Title: Soluble cytosolic proteome of the archaeon Thermococcus barophilus grown at atmospheric pressure (0.1 MPa) (rows 1–223 of 1115)

Thermococcus barophilus is a hyperthermophilic, anaerobic archaeon from a deep-sea hydrothermal vent that grows best under high hydrostatic pressure. Here a genetically engineered laboratory strain was grown at 85 °C and atmospheric pressure (0.1 MPa) in a rich medium with tryptone and yeast extract as nutrient sources and sulfur as the electron acceptor, and harvested in mid-log phase. Washed cells were lysed by sonication, and the supernatant left after high-speed centrifugation was analysed as the soluble cytosolic fraction.

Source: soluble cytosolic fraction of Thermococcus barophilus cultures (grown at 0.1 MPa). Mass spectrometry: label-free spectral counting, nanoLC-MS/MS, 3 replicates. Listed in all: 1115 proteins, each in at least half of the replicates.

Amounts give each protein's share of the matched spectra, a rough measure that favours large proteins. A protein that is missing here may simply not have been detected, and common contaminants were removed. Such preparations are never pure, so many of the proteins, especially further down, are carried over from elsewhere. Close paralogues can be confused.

Gene,Protein id,Name,Abundance (%)
TERMP_02166,F0LMB7,Glutamate dehydrogenase,1.9
TERMP_02050,F0LLJ5,Thermosome subunit,1.2
TERMP_02174,F0LMC5,Phosphoenolpyruvate synthase,0.85
tuf,F0LKC3,Elongation factor 1-alpha,0.82
TERMP_01687,F0LJM0,SBP_bac_5 domain-containing protein,0.82
fusA,F0LKC5,Elongation factor 2,0.65
TERMP_00583,F0LKA2,Thermosome subunit protein,0.55
TERMP_02134,F0LM09,Vitamin B12-dependent ribonucleotide reductase,0.54
TERMP_01323,F0LHH1,Aldehyde ferredoxin oxidoreductase,0.54
TERMP_02198,F0LME9,Vitamin B12 ABC transporter B12-binding component,0.48
TERMP_00923,F0LM52,8-amino-7-ketopelargonate synthase,0.48
eno,F0LIR7,Enolase,0.47
TERMP_00241,F0LI64,DNA-directed RNA polymerase subunit beta,0.46
glyA,F0LIW8,Serine hydroxymethyltransferase,0.45
TERMP_01911,F0LKX9,Metal-dependent carboxypeptidase,0.45
TERMP_00242,F0LI65,DNA-directed RNA polymerase subunit,0.41
TERMP_01538,F0LIR1,Aminotransferase class III,0.39
TERMP_00992,F0LMI9,CobW/HypB/UreG nucleotide-binding domain-containing protein,0.39
TERMP_00536,F0LJX6,Sulfhydrogenase II subunit a,0.39
gltX,F0LI39,Glutamate--tRNA ligase,0.39
TERMP_00788,F0LLB4,Aldehyde ferredoxin oxidoreductase,0.39
TERMP_01002,F0LMJ9,Adenylosuccinate lyase,0.39
TERMP_01138,F0LMY5,Deblocking aminopeptidase,0.39
TERMP_01174,F0LN21,Acetate--CoA ligase (ADP-forming),0.38
rbcL,F0LLL8,Ribulose bisphosphate carboxylase,0.38
TERMP_00746,F0LL72,ParB domain-containing protein,0.37
TERMP_01850,F0LKJ1,Uncharacterized protein,0.37
TERMP_00557,F0LJZ7,"Vitamin B12 ABC transporter, B12-binding component",0.36
rad50,F0LKK5,DNA double-strand break repair Rad50 ATPase,0.36
TERMP_01779,F0LK42,Acylamino-acid-releasing enzyme,0.36
ileS,F0LMA4,Isoleucine--tRNA ligase,0.36
TERMP_01299,F0LHE7,Aspartate aminotransferase,0.36
TERMP_01517,F0LIP0,Dipeptide-binding ABC transporter periplasmic substrate-binding component,0.36
TERMP_02202,F0LMF3,CobN-like cobalt chelatase,0.36
atpA,F0LJM9,V-type ATP synthase alpha chain,0.34
leuS,F0LHP4,Leucine--tRNA ligase,0.34
argS,F0LLS3,Arginine--tRNA ligase,0.33
proS,F0LKX4,Proline--tRNA ligase,0.33
TERMP_00065,F0LH81,Glutamate synthase small chain,0.33
TERMP_01555,F0LIS8,Pyruvate:ferredoxin oxidoreductase alpha subunit,0.32
purA,F0LMT1,Adenylosuccinate synthetase,0.32
purC,F0LLH9,Phosphoribosylaminoimidazole-succinocarboxamide synthase,0.32
TERMP_01112,F0LMV9,Cell division protein FtsH,0.31
TERMP_01967,F0LL34,Phosphate ABC transporter substrate-binding protein,0.31
TERMP_01600,F0LJ53,Hypothetical cytoplasmic protein,0.3
atpB,F0LJM8,V-type ATP synthase beta chain,0.3
ftsZ,F0LI13,Cell division protein FtsZ,0.3
fbp,F0LKH3,"Fructose-1,6-bisphosphate aldolase/phosphatase",0.3
mtnP,F0LKM1,S-methyl-5'-thioadenosine phosphorylase,0.3
TERMP_00273,F0LIH6,Aspartate aminotransferase,0.29
TERMP_01102,F0LMU9,Acetate--CoA ligase (ADP-forming),0.29
metG,F0LL64,Methionine--tRNA ligase,0.29
TERMP_00524,F0LJW4,Peptidyl-prolyl cis-trans isomerase,0.29
TERMP_01747,F0LJT0,Acylamino-acid-releasing enzyme,0.29
TERMP_00758,F0LL84,3-hexulose-6-phosphate synthase,0.28
TERMP_01187,F0LN34,Metallophosphoesterase,0.28
TERMP_00056,F0LH72,Serine-glyoxylate aminotransferase,0.28
TERMP_00689,F0LKT7,Deblocking aminopeptidase,0.28
TERMP_00388,F0LJ19,S-layer structural protein,0.28
thrS,F0LJK1,Threonine--tRNA ligase,0.28
TERMP_01887,F0LKM8,Acetate--CoA ligase (ADP-forming),0.28
TERMP_00080,F0LH96,"Methylmalonyl-CoA decarboxylase, alpha chain",0.28
TERMP_00697,F0LKU5,Dehydrogenase,0.27
glmS,F0LKR4,Glutamine--fructose-6-phosphate aminotransferase [isomerizing],0.27
TERMP_01964,F0LL31,Radical SAM core domain-containing protein,0.27
TERMP_01316,F0LHG4,Acetate--CoA ligase (ADP-forming),0.27
TERMP_00743,F0LL69,TldD-like protein,0.27
TERMP_00510,F0LJV0,Bmp family protein,0.27
TERMP_01191,F0LN38,Phosphoglycerate transport regulatory PgtC-like protein,0.27
cysS,F0LJW2,Cysteine--tRNA ligase,0.26
pcn,F0LIX3,DNA polymerase sliding clamp,0.26
TERMP_01158,F0LN05,Toprim domain-containing protein,0.26
TERMP_01657,F0LJB0,Amylopullulanase,0.26
TERMP_01315,F0LHG3,Indolepyruvate oxidoreductase subunit IorA,0.26
TERMP_01307,F0LHF5,"Nonspecific lipid-transfer protein, acethyl CoA synthetase",0.26
eif2g,F0LLF4,Translation initiation factor 2 subunit gamma,0.26
pckG,F0LI31,Phosphoenolpyruvate carboxykinase,0.25
TERMP_01928,F0LKZ6,UDP-4-amino-4-deoxy-L-arabinose--oxoglutarate aminotransferase,0.25
pheT,F0LJ37,Phenylalanine--tRNA ligase beta subunit,0.25
valS,F0LKW4,Valine--tRNA ligase,0.25
serS,F0LMW2,Serine--tRNA ligase,0.24
TERMP_01173,F0LN20,"Archaeal succinyl-CoA ligase (ADP-forming), beta chain",0.24
TERMP_01571,F0LIU4,D-3-phosphoglycerate dehydrogenase,0.24
psmA,F0LHQ3,Proteasome subunit alpha,0.24
TERMP_01005,F0LMK2,MinD-like P-loop ATPase,0.24
TERMP_01996,F0LLE1,Replication factor A,0.24
TERMP_01660,F0LJB3,Phosphomannomutase,0.24
TERMP_00200,F0LI23,Archaeal histone,0.24
TERMP_00318,F0LIM1,Mannose-1-phosphate guanylyltransferase,0.24
TERMP_00537,F0LJX7,Sulfhydrogenase II subunit d,0.23
gatE,F0LJ29,Glutamyl-tRNA(Gln) amidotransferase subunit E,0.23
TERMP_01855,F0LKJ6,DUF1156 domain-containing protein,0.23
dnaG,F0LI27,DNA primase DnaG,0.23
TERMP_00768,F0LL94,Acetyl-CoA synthetase (ADP-forming) beta chain,0.23
glyS,F0LIK1,Glycine--tRNA ligase,0.22
TERMP_01554,F0LIS7,Pyruvate:ferredoxin oxidoreductase beta subunit,0.22
TERMP_01968,F0LL35,Alpha-glucosides-binding periplasmic protein,0.22
TERMP_01134,F0LMY1,Putative perplasmic sugar binding protein,0.22
TERMP_02185,F0LMD6,Coenzyme A-dependent NAD(P)H sulfur oxidoreductase,0.21
TERMP_01564,F0LIT7,GlcNAc transferase,0.21
TERMP_01627,F0LJ80,S-layer protein,0.21
trpS,F0LKM9,Tryptophan--tRNA ligase,0.21
apgM,F0LH69,"2,3-bisphosphoglycerate-independent phosphoglycerate mutase",0.21
hisS,F0LJQ4,Histidine--tRNA ligase,0.21
TERMP_00026,F0LGW5,Phosphomannomutase,0.21
mat,F0LK10,S-adenosylmethionine synthase,0.21
TERMP_00176,F0LHR9,tRNA-binding domain-containing protein,0.21
tyrS,F0LN40,Tyrosine--tRNA ligase,0.2
TERMP_01282,F0LHD0,Aminotransferase,0.2
TERMP_02206,F0LMF7,Uncharacterized protein,0.2
TERMP_00724,F0LKX2,Aminotransferase,0.2
gcvPB,F0LI62,Probable glycine dehydrogenase (decarboxylating) subunit 2,0.2
TERMP_02178,F0LMC9,"N-acetyl-L,L-diaminopimelate deacetylase-like protein",0.2
TERMP_00918,F0LM47,DNA helicase,0.2
TERMP_00084,F0LHA0,CBS domain-containing protein,0.2
TERMP_00578,F0LK97,Deoxyguanosinetriphosphate triphosphohydrolase,0.2
TERMP_00048,F0LH64,Ornithine carbamoyltransferase,0.2
TERMP_00625,F0LKE4,Putative methylthioribose-1-phosphate isomerase,0.19
bpsA,F0LHU2,N(4)-bis(aminopropyl)spermidine synthase,0.19
TERMP_01301,F0LHE9,"Ribose 1,5-bisphosphate isomerase",0.19
rgy,F0LL89,Reverse gyrase,0.19
TERMP_00558,F0LJZ8,UPF0284 protein TERMP_00558,0.19
TERMP_00819,F0LLL9,Archaeal histone,0.19
fau-1,F0LM61,Probable ribonuclease FAU-1,0.19
TERMP_00854,F0LLQ4,NADH-ubiquinone oxidoreductase chain D,0.19
TERMP_00960,F0LM89,NADH oxidase,0.19
TERMP_00539,F0LJX9,Sulfhydrogenase II subunit b,0.19
rtcB,F0LKB8,RNA-splicing ligase RtcB,0.19
rfcS,F0LM54,Replication factor C small subunit,0.19
TERMP_01023,F0LMM0,AMP phosphorylase,0.18
TERMP_00750,F0LL76,Uncharacterized protein,0.18
TERMP_00492,F0LJK3,TBPIP_N domain-containing protein,0.18
TERMP_01558,F0LIT1,2-oxoisovalerate:ferredoxin oxidoreductase alpha subunit,0.18
TERMP_01683,F0LJL6,Dipeptide transport ATP-binding DppF-like protein,0.18
TERMP_01027,F0LMM4,Stomatin/prohibitin-family membrane protease subunit,0.18
TERMP_00811,F0LLL1,D-glycerate 2-kinase,0.18
TERMP_00538,F0LJX8,Sulfhydrogenase II subunit g,0.18
rps5,F0LHK6,30S ribosomal protein S5,0.18
TERMP_00657,F0LKQ5,Glutaredoxin-like protein,0.18
atpC,F0LJN1,V-type ATP synthase subunit C,0.18
pyrG,F0LKV5,CTP synthase,0.18
aspS,F0LL77,Aspartate--tRNA(Asp) ligase,0.17
TERMP_00841,F0LLP1,Cysteine desulfurase,0.17
TERMP_01523,F0LIP6,Glutamate synthase,0.17
TERMP_01274,F0LH42,Cell division FtsH-like protein,0.17
lig,F0LL23,DNA ligase,0.17
TERMP_01658,F0LJB1,Maltose/maltodextrin transport ATP-binding protein,0.17
TERMP_00252,F0LI75,Probable 6-oxopurine nucleoside phosphorylase,0.17
TERMP_00087,F0LHA3,Zn finger containing protein,0.17
rpl3,F0LHA7,50S ribosomal protein L3,0.16
TERMP_01200,F0LGW8,Asparagine--tRNA ligase,0.16
TERMP_01335,F0LHI3,Uncharacterized protein,0.16
TERMP_00147,F0LHP0,Dimethylallyltransferase,0.16
TERMP_01357,F0LHT2,Ni-Fe hydrogenase metallocenter assembly HypE-like protein,0.16
tdh,F0LJ35,L-threonine 3-dehydrogenase,0.16
TERMP_01645,F0LJ98,Indolepyruvate oxidoreductase subunit IorA,0.16
gcvT,F0LIV8,Probable aminomethyltransferase,0.16
TERMP_01971,F0LL38,Glycos_transf_1 domain-containing protein,0.16
TERMP_00291,F0LIJ4,Proton/glutamate symport protein,0.16
alaS,F0LJP8,Alanine--tRNA ligase,0.16
TERMP_01946,F0LL14,Cytochrome c domain-containing protein,0.16
TERMP_01298,F0LHE6,Deoxyhypusine synthase,0.16
smc,F0LMQ2,Chromosome partition protein Smc,0.16
TERMP_00066,F0LH82,Hydrogenase,0.16
TERMP_00654,F0LKQ2,Digeranylgeranylglycerophospholipid reductase,0.16
TERMP_00211,F0LI34,Glycogen phosphorylase,0.16
TERMP_00742,F0LL68,TldE/PmbA-like protein,0.16
TERMP_00800,F0LLC6,Uncharacterized protein,0.16
TERMP_02020,F0LLG5,Prenyltransferase alpha-alpha toroid domain-containing protein,0.16
rpl6,F0LHC4,50S ribosomal protein L6,0.15
TERMP_01684,F0LJL7,Oligopeptide/dipeptide ABC transporter ATP-binding protein,0.15
TERMP_01006,F0LMK3,MinD-like P-loop ATPase,0.15
eif5a,F0LH55,Translation initiation factor 5A,0.15
TERMP_00910,F0LM39,Archaeal Lon protease,0.15
rpl1,F0LI17,50S ribosomal protein L1,0.15
TERMP_01570,F0LIU3,Phosphate transport regulator,0.15
ahcY,F0LMS2,Adenosylhomocysteinase,0.15
TERMP_00353,F0LIY4,Rubrerythrin,0.15
TERMP_00308,F0LIL1,YpdF-like aminopeptidase,0.15
TERMP_00057,F0LH73,ATPase,0.15
TERMP_02004,F0LLE9,Transcriptional regulator,0.15
TERMP_01751,F0LJT4,DUF1931 domain-containing protein,0.15
lysS,F0LM71,Lysine--tRNA ligase,0.15
gatD,F0LJ28,Glutamyl-tRNA(Gln) amidotransferase subunit D,0.15
TERMP_01839,F0LKI0,Motifprokaryotic membrane lipoprotein lipid attachment site,0.15
TERMP_00187,F0LHT0,"TRAP transporter solute receptor, TAXI family",0.15
TERMP_01783,F0LK46,Membrane dipeptidase,0.15
glmM,F0LI90,Probable phosphoglucosamine mutase,0.15
TERMP_02180,F0LMD1,Putative stomatin/prohibitin-family membrane protease subunit,0.15
prf1,F0LLS6,Peptide chain release factor subunit 1,0.14
tpiA,F0LKH5,Triosephosphate isomerase,0.14
TERMP_00350,F0LIY1,Flavoprotein,0.14
rps4e,F0LHC0,30S ribosomal protein S4e,0.14
queC,F0LIQ6,7-cyano-7-deazaguanine synthase,0.14
TERMP_01794,F0LK57,Carbamate kinase,0.14
TERMP_02113,F0LLY8,MoxR-like ATPase,0.14
TERMP_02006,F0LLF1,PRC-barrel domain-containing protein,0.14
TERMP_01616,F0LJ69,Endonuclease IV,0.14
TERMP_00481,F0LJJ2,Thiamine-monophosphate kinase,0.14
TERMP_01425,F0LI00,DUF302 domain-containing protein,0.14
TERMP_01662,F0LJB5,Acetylornithine deacetylase,0.14
TERMP_02125,F0LM00,Uncharacterized protein,0.14
sat,F0LLK3,Sulfate adenylyltransferase,0.14
TERMP_02196,F0LME7,NiFe hydrogenase metallocenter assembly HypD-like protein,0.14
TERMP_01278,F0LHC6,4-aminobutyrate aminotransferase,0.14
TERMP_00665,F0LKR3,Dolichyl-phosphooligosaccharide-protein glycotransferase,0.14
TERMP_00139,F0LHN2,MEMO1 family protein TERMP_00139,0.14
TERMP_01388,F0LHW3,Lead/cadmium/zinc and mercury transporting ATPase,0.13
TERMP_00206,F0LI29,Phospho-sugar mutase,0.13
TERMP_01875,F0LKL6,Uncharacterized protein,0.13
TERMP_01295,F0LHE3,Circadian clock KaiC-like protein,0.13
guaAB,F0LLH6,GMP synthase [glutamine-hydrolyzing] subunit B,0.13
TERMP_01225,F0LGZ3,Glyceraldehyde 3-phosphate phosphatase,0.13
TERMP_00008,F0LGU7,Glycosidase,0.13
rps19e,F0LMU2,30S ribosomal protein S19e,0.13
TERMP_00401,F0LJ32,3-hydroxy-3-methylglutaryl coenzyme A reductase,0.13
TERMP_01995,F0LLE0,Segregation and condensation protein B,0.13
TERMP_00580,F0LK99,Coenzyme F390 synthetase I,0.13
nadE,F0LJL4,NH(3)-dependent NAD(+) synthetase,0.13
TERMP_00325,F0LIM8,GTP-binding and nucleic acid-binding protein YchF,0.13
TERMP_01833,F0LKH4,Glyceraldehyde-3-phosphate: ferredoxin oxidoreductase,0.13
TERMP_00051,F0LH67,HIT domain-containing protein,0.13
TERMP_02060,F0LLK5,Type I phosphodiesterase/nucleotide pyrophosphatase,0.13

Glutamate dehydrogenase leads the list, followed by the thermosome chaperonin, phosphoenolpyruvate synthase and the translation elongation factors, as expected for an organism that ferments peptides and amino acids. Enzymes of this metabolism rank high, including aminotransferases, aldehyde ferredoxin oxidoreductases, pyruvate:ferredoxin oxidoreductase and ADP-forming acetate--CoA ligases. Several substrate-binding components of ABC transporters are also prominent; these are normally anchored to the cell surface, so the soluble fraction is not purely cytoplasmic. Values are each protein's share of the fraction's spectral counts, not absolute amounts.